## TMX4 TMX4 protein, Bos taurus [A6H732]

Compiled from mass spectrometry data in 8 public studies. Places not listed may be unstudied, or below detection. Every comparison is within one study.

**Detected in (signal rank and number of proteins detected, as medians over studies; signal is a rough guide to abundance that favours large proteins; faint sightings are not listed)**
- testis [no. 920 of 4400 (1 study)]
- anterior pituitary [no. 860 of 3800 (1 study)]
- cumulus cells [no. 700 of 2100 (1 study)]
- granulosa cells [no. 1900 of 4100 (1 study)]
- arcuate nucleus [no. 2100 of 4300 (1 study)]
- kidney [no. 2400 of 5200 (1 study)]
- MDBK cells (Bos taurus with Caprine alphaherpesvirus 1) [no. 2100 of 3100 (1 study)]
- MDBK cells [no. 2100 of 3100 (1 study)]
- rumen epithelium [no. 2100 of 3000 (1 study)]